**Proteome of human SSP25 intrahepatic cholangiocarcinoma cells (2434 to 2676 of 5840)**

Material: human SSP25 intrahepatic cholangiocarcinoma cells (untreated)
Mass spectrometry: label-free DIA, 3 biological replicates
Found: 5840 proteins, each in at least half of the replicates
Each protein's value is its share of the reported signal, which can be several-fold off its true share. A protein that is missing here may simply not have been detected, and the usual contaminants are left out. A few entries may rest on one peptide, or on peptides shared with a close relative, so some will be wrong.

rank	gene name	protein name	share (ppm)	found in
2434	RTN4	Reticulon	69	3/3
2435	WDR26	WD repeat-containing protein 26	69	3/3
2436	TCEAL4	Transcription elongation factor A protein-like 4	69	3/3
2437	MAP1S	Microtubule-associated protein 1S	69	3/3
2438	TSR3	18S rRNA aminocarboxypropyltransferase	69	3/3
2439	GNPDA1	Glucosamine-6-phosphate deaminase 1	69	3/3
2440	CDA	Cytidine deaminase	69	3/3
2441	EFCAB14	EF-hand calcium-binding domain-containing protein 14	69	3/3
2442	ZMYND8	MYND-type zinc finger-containing chromatin reader ZMYND8	69	3/3
2443	NUDT16L1	Tudor-interacting repair regulator protein	69	3/3
2444	UPP1	Uridine phosphorylase 1	69	3/3
2445	KIF22	Kinesin-like protein KIF22	69	3/3
2446	CDKN2AIP	CDKN2A-interacting protein	69	3/3
2447	STUB1	E3 ubiquitin-protein ligase CHIP	69	3/3
2448	APOBEC3C	DNA dC->dU-editing enzyme APOBEC-3C	69	3/3
2449	C1orf122	Uncharacterized protein C1orf122	69	3/3
2450	GSPT1	Eukaryotic peptide chain release factor GTP-binding subunit ERF3A	69	3/3
2451	NADK2	NAD kinase 2, mitochondrial	69	3/3
2452	WDR18	WD repeat-containing protein 18	69	3/3
2453	NME7	Nucleoside diphosphate kinase homolog 7	69	3/3
2454	POP4	Ribonuclease P protein subunit p29	69	3/3
2455	CELF2	CUGBP Elav-like family member 2	69	2/3
2456	ZWILCH	Protein zwilch homolog	69	3/3
2457	ISOC2	Isochorismatase domain-containing protein 2	69	3/3
2458	DGKE	Diacylglycerol kinase epsilon	69	3/3
2459	LBR	Delta(14)-sterol reductase LBR	69	3/3
2460	MTMR12	Myotubularin-related protein 12	69	3/3
2461	MRPS18A	Large ribosomal subunit protein mL66	69	3/3
2462	TACSTD2	Tumor-associated calcium signal transducer 2	69	3/3
2463	STX8	Syntaxin-8	68	3/3
2464	H6PD	GDH/6PGL endoplasmic bifunctional protein	68	3/3
2465	GLB1	Beta-galactosidase	68	3/3
2466	CYB5R1	NADH-cytochrome b5 reductase 1	68	3/3
2467	NUDT9	ADP-ribose pyrophosphatase, mitochondrial	68	3/3
2468	EXOC8	Exocyst complex component 8	68	3/3
2469	SCAMP1	Secretory carrier-associated membrane protein 1	68	3/3
2470	MDN1	Midasin	68	3/3
2471	CPSF4	Cleavage and polyadenylation specificity factor subunit 4	68	3/3
2472	FRYL	Protein furry homolog-like	68	3/3
2473	COG6	Conserved oligomeric Golgi complex subunit 6	68	3/3
2474	TTK	Dual specificity protein kinase TTK	68	3/3
2475	ATP6V1F	V-type proton ATPase subunit F	68	3/3
2476	STXBP1	Syntaxin-binding protein 1	68	3/3
2477	NDUFB1	NADH dehydrogenase [ubiquinone] 1 beta subcomplex subunit 1	68	3/3
2478	MRPL4	Large ribosomal subunit protein uL4m	68	3/3
2479	GFM2	Ribosome-releasing factor 2, mitochondrial	68	3/3
2480	MYO6	Unconventional myosin-6	68	3/3
2481	PURA	Transcriptional activator protein Pur-alpha	68	3/3
2482	MPG	DNA-3-methyladenine glycosylase	68	3/3
2483	RAMAC	RNA guanine-N7 methyltransferase activating subunit	68	3/3
2484	POLR2B	DNA-directed RNA polymerase II subunit RPB2	68	3/3
2485	MRPL13	Large ribosomal subunit protein uL13m	68	3/3
2486	BRAT1	Integrator complex assembly factor BRAT1	68	3/3
2487	STAMBP	STAM-binding protein	68	3/3
2488	COX6A1	Cytochrome c oxidase subunit 6A1, mitochondrial	68	3/3
2489	CCDC71L	Coiled-coil domain-containing protein 71L	68	3/3
2490	NXF1	Nuclear RNA export factor 1	68	3/3
2491	NACA	Nascent polypeptide-associated complex subunit alpha, muscle-specific form	68	3/3
2492	BLMH	Bleomycin hydrolase	68	3/3
2493	TSNAX	Translin-associated protein X	67	3/3
2494	FIP1L1	Pre-mRNA 3'-end-processing factor FIP1	67	3/3
2495	POLR1D	DNA-directed RNA polymerases I and III subunit RPAC2	67	3/3
2496	DHX37	Probable ATP-dependent RNA helicase DHX37	67	3/3
2497	SSH3	Protein phosphatase Slingshot homolog 3	67	3/3
2498	MYO5A	Unconventional myosin-Va	67	3/3
2499	COA6	Cytochrome c oxidase assembly factor 6 homolog	67	3/3
2500	G6PC3	Glucose-6-phosphatase 3	67	3/3
2501	IFRD2	Interferon-related developmental regulator 2	67	3/3
2502	CKS1B	Cyclin-dependent kinases regulatory subunit 1	67	3/3
2503	HMGB2	High mobility group protein B2	67	3/3
2504	AKAP1	A-kinase anchor protein 1, mitochondrial	67	3/3
2505	PDCD10	Programmed cell death protein 10	67	3/3
2506	SFN	14-3-3 protein sigma	67	3/3
2507	LAMB3	Laminin subunit beta-3	67	3/3
2508	SENP3	Sentrin-specific protease 3	67	3/3
2509	ISY1	Pre-mRNA-splicing factor ISY1 homolog	67	3/3
2510	KLC2	Kinesin light chain 2	67	3/3
2511	MB21D2	Nucleotidyltransferase MB21D2	67	3/3
2512	FUT11	GDP-fucose protein O-fucosyltransferase 4	67	3/3
2513	IREB2	Iron-responsive element-binding protein 2	67	3/3
2514	NELFCD	Negative elongation factor C/D	67	3/3
2515	DOCK10	Dedicator of cytokinesis protein 10	67	3/3
2516	UBTF	Nucleolar transcription factor 1	67	3/3
2517	SMYD5	Protein-lysine N-trimethyltransferase SMYD5	67	3/3
2518	TFB2M	Dimethyladenosine transferase 2, mitochondrial	67	3/3
2519	NUDT2	Bis(5'-nucleosyl)-tetraphosphatase [asymmetrical]	67	3/3
2520	WDFY1	WD repeat and FYVE domain-containing protein 1	67	3/3
2521	SAP18	Histone deacetylase complex subunit SAP18	67	3/3
2522	SCML2	Sex comb on midleg-like protein 2	67	3/3
2523	TRIP13	Pachytene checkpoint protein 2 homolog	67	3/3
2524	MRM3	rRNA methyltransferase 3, mitochondrial	67	3/3
2525	SUZ12	Polycomb protein SUZ12	67	3/3
2526	ZC3HAV1L	Zinc finger CCCH-type antiviral protein 1-like	67	3/3
2527	RBM19	Probable RNA-binding protein 19	66	3/3
2528	SDCBP	Syntenin-1	66	3/3
2529	FOXK1	Forkhead box protein K1	66	3/3
2530	FLRT2	Leucine-rich repeat transmembrane protein FLRT2	66	3/3
2531	LAS1L	Ribosomal biogenesis protein LAS1L	66	3/3
2532	AP3S1	AP-3 complex subunit sigma-1	66	3/3
2533	CLIP1	CAP-Gly domain-containing linker protein 1	66	3/3
2534	NIFK	MKI67 FHA domain-interacting nucleolar phosphoprotein	66	3/3
2535	ZCCHC17	Zinc finger CCHC domain-containing protein 17	66	3/3
2536	CCDC137	Coiled-coil domain-containing protein 137	66	3/3
2537	RHOG	Rho-related GTP-binding protein RhoG	66	3/3
2538	DBI	Acyl-CoA-binding protein	66	3/3
2539	NDUFB5	NADH dehydrogenase [ubiquinone] 1 beta subcomplex subunit 5, mitochondrial	66	3/3
2540	FOXRED1	FAD-dependent oxidoreductase domain-containing protein 1	66	3/3
2541	SH3GLB1	Endophilin-B1	66	3/3
2542	XPO4	Exportin-4	66	3/3
2543	DHRS7	Dehydrogenase/reductase SDR family member 7	66	3/3
2544	OGFR	Opioid growth factor receptor	66	3/3
2545	VPS37C	Vacuolar protein sorting-associated protein 37C	66	3/3
2546	DNAJC10	DnaJ homolog subfamily C member 10	66	3/3
2547	CLPP	ATP-dependent Clp protease proteolytic subunit, mitochondrial	66	3/3
2548	EEA1	Early endosome antigen 1	66	3/3
2549	GOLGA7	Golgin subfamily A member 7	66	3/3
2550	DHX36	ATP-dependent DNA/RNA helicase DHX36	66	3/3
2551	CEBPZ	CCAAT/enhancer-binding protein zeta	66	3/3
2552	PIGU	GPI-anchor transamidase component PIGU	66	3/3
2553	ARMT1	Damage-control phosphatase ARMT1	66	3/3
2554	NEK9	Serine/threonine-protein kinase Nek9	66	3/3
2555	NDUFS8	NADH dehydrogenase [ubiquinone] iron-sulfur protein 8, mitochondrial	66	3/3
2556	ACBD3	Golgi resident protein GCP60	66	3/3
2557	MTX2	Metaxin-2	66	3/3
2558	HMCN1	Hemicentin-1	66	3/3
2559	TRIM47	E3 ubiquitin-protein ligase TRIM47	66	3/3
2560	NDUFB10	NADH dehydrogenase [ubiquinone] 1 beta subcomplex subunit 10	66	3/3
2561	TAOK1	Serine/threonine-protein kinase TAO1	65	3/3
2562	MRPL40	Large ribosomal subunit protein mL40	65	3/3
2563	BAZ1B	Tyrosine-protein kinase BAZ1B	65	3/3
2564	BPNT1	3'(2'),5'-bisphosphate nucleotidase 1	65	3/3
2565	H1-1	Histone H1.1	65	3/3
2566	TBC1D2	TBC1 domain family member 2A	65	3/3
2567	CIT	Citron Rho-interacting kinase	65	3/3
2568	STK25	Serine/threonine-protein kinase 25	65	3/3
2569	ITPR1	Inositol 1,4,5-trisphosphate-gated calcium channel ITPR1	65	3/3
2570	BOLA2	BolA-like protein 2	65	3/3
2571	ENAH	Protein enabled homolog	65	3/3
2572	FAIM	Fas apoptotic inhibitory molecule 1	65	3/3
2573	NRF1	Nuclear respiratory factor 1	65	3/3
2574	NENF	Neudesin	65	3/3
2575	TOR2A	Torsin-2A	65	3/3
2576	H1-10	Histone H1.10	65	3/3
2577	NCOR1	Nuclear receptor corepressor 1	65	3/3
2578	SPRYD7	SPRY domain-containing protein 7	65	3/3
2579	NDUFS5	NADH dehydrogenase [ubiquinone] iron-sulfur protein 5	65	3/3
2580	MZT2B	Mitotic-spindle organizing protein 2B	65	3/3
2581	PWP2	Periodic tryptophan protein 2 homolog	65	3/3
2582	TSEN34	tRNA-splicing endonuclease subunit Sen34	65	3/3
2583	DAXX	Death domain-associated protein 6	65	3/3
2584	SSU72	RNA polymerase II subunit A C-terminal domain phosphatase SSU72	65	3/3
2585	MAPRE3	Microtubule-associated protein RP/EB family member 3	65	3/3
2586	MTNAP1	Mitochondrial nucleoid-associated protein 1	65	3/3
2587	KPNA3	Importin subunit alpha-4	65	3/3
2588	DCAF8	DDB1- and CUL4-associated factor 8	65	3/3
2589	NUDT16	U8 snoRNA-decapping enzyme	65	3/3
2590	LPGAT1	Acyl-CoA:lysophosphatidylglycerol acyltransferase 1	65	3/3
2591	AATF	Protein AATF	65	3/3
2592	MED21	Mediator of RNA polymerase II transcription subunit 21	64	3/3
2593	WDR4	tRNA (guanine-N(7)-)-methyltransferase non-catalytic subunit WDR4	64	3/3
2594	NANP	N-acylneuraminate-9-phosphatase	64	3/3
2595	VKORC1	Vitamin K epoxide reductase complex subunit 1	64	3/3
2596	YTHDC1	YTH domain-containing protein 1	64	3/3
2597	MIPEP	Mitochondrial intermediate peptidase	64	3/3
2598	KGD4	Alpha-ketoglutarate dehydrogenase component 4	64	3/3
2599	CAST	Calpain inhibitor	64	3/3
2600	OGFOD1	Prolyl 3-hydroxylase OGFOD1	64	3/3
2601	PARVA	Alpha-parvin	64	3/3
2602	DCTD	Deoxycytidylate deaminase	64	3/3
2603	MBLAC2	Acyl-coenzyme A thioesterase MBLAC2	64	3/3
2604	DNAAF5	Dynein axonemal assembly factor 5	64	3/3
2605	NAGK	N-acetyl-D-glucosamine kinase	64	3/3
2606	PPP6C	Serine/threonine-protein phosphatase 6 catalytic subunit	64	3/3
2607	SOAT1	Sterol O-acyltransferase 1	64	3/3
2608	NOC2L	Nucleolar complex protein 2 homolog	64	3/3
2609	ILVBL	2-hydroxyacyl-CoA lyase 2	64	3/3
2610	ZNF581	Zinc finger protein 581	64	2/3
2611	SKIC3	Superkiller complex protein 3	64	3/3
2612	DDX39A	ATP-dependent RNA helicase DDX39A	64	3/3
2613	EVPL	Envoplakin	64	3/3
2614	TANC1	Protein TANC1	64	3/3
2615	SNX18	Sorting nexin-18	64	3/3
2616	PCCA	Propionyl-CoA carboxylase alpha chain, mitochondrial	64	3/3
2617	NT5C2	Cytosolic purine 5'-nucleotidase	64	3/3
2618	CCDC141	Coiled-coil domain-containing protein 141	64	3/3
2619	ANO10	Anoctamin-10	64	3/3
2620	MT2A	Metallothionein-2	64	3/3
2621	PTPRF	Receptor-type tyrosine-protein phosphatase F	64	3/3
2622	TACO1	Translational activator of cytochrome c oxidase 1	64	3/3
2623	U2SURP	U2 snRNP-associated SURP motif-containing protein	64	3/3
2624	CPA4	Carboxypeptidase A4	64	3/3
2625	UBAP2L	Ubiquitin-associated protein 2-like	64	3/3
2626	MRPL57	Large ribosomal subunit protein mL63	64	3/3
2627	C5orf22	UPF0489 protein C5orf22	64	3/3
2628	DHCR24	Delta(24)-sterol reductase	64	3/3
2629	SEPHS1	Selenide, water dikinase 1	64	3/3
2630	HLTF	Helicase-like transcription factor	64	3/3
2631	RPRD2	Regulation of nuclear pre-mRNA domain-containing protein 2	64	3/3
2632	CCS	Copper chaperone for superoxide dismutase	64	3/3
2633	KIFC1	Kinesin-like protein KIFC1	64	3/3
2634	WAPL	Wings apart-like protein homolog	63	3/3
2635	TMEM123	Porimin	63	3/3
2636	BAZ2A	Bromodomain adjacent to zinc finger domain protein 2A	63	3/3
2637	DNAJC17	DnaJ homolog subfamily C member 17	63	3/3
2638	NDE1	Nuclear distribution protein nudE homolog 1	63	3/3
2639	TMED1	Transmembrane emp24 domain-containing protein 1	63	3/3
2640	XPO7	Exportin-7	63	3/3
2641	MRPS31	Small ribosomal subunit protein mS31	63	3/3
2642	MED20	Mediator of RNA polymerase II transcription subunit 20	63	3/3
2643	MAN2C1	Alpha-mannosidase 2C1	63	3/3
2644	RNASEH2B	Ribonuclease H2 subunit B	63	3/3
2645	GNPNAT1	Glucosamine 6-phosphate N-acetyltransferase	63	3/3
2646	RABGGTB	Geranylgeranyl transferase type-2 subunit beta	63	3/3
2647	PLRG1	Pleiotropic regulator 1	63	3/3
2648	NISCH	Nischarin	63	3/3
2649	RPL36AL	Ribosomal protein eL42-like	63	3/3
2650	POLA2	DNA polymerase alpha subunit B	63	3/3
2651	PTPRJ	Receptor-type tyrosine-protein phosphatase eta	63	3/3
2652	PSMG1	Proteasome assembly chaperone 1	63	3/3
2653	CDAN1	Codanin-1	63	3/3
2654	DCXR	L-xylulose reductase	63	3/3
2655	MRPL43	Large ribosomal subunit protein mL43	63	3/3
2656	CHST14	Carbohydrate sulfotransferase 14	63	3/3
2657	FAF1	FAS-associated factor 1	63	3/3
2658	CDK2	Cyclin-dependent kinase 2	63	3/3
2659	IFT27	Intraflagellar transport protein 27 homolog	63	3/3
2660	MTMR1	Phosphatidylinositol-3-phosphate phosphatase MTMR1	63	3/3
2661	CUL1	Cullin-1	63	3/3
2662	SEZ6	Seizure protein 6 homolog	63	3/3
2663	NFS1	Cysteine desulfurase	63	3/3
2664	MBD2	Methyl-CpG-binding domain protein 2	63	3/3
2665	AAMDC	Mth938 domain-containing protein	63	3/3
2666	MTO1	Protein MTO1 homolog, mitochondrial	63	3/3
2667	MRPL17	Large ribosomal subunit protein bL17m	63	3/3
2668	RASA3	Ras GTPase-activating protein 3	63	3/3
2669	SLC7A5	Large neutral amino acids transporter small subunit 1	63	3/3
2670	CWC27	Spliceosome-associated protein CWC27 homolog	63	3/3
2671	STEAP3	Metalloreductase STEAP3	63	3/3
2672	UROD	Uroporphyrinogen decarboxylase	62	3/3
2673	SNF8	Vacuolar-sorting protein SNF8	62	3/3
2674	SCAF8	SR-related and CTD-associated factor 8	62	3/3
2675	POLR2J	DNA-directed RNA polymerase II subunit RPB11-a	62	3/3
2676	GSTZ1	Maleylacetoacetate isomerase	62	3/3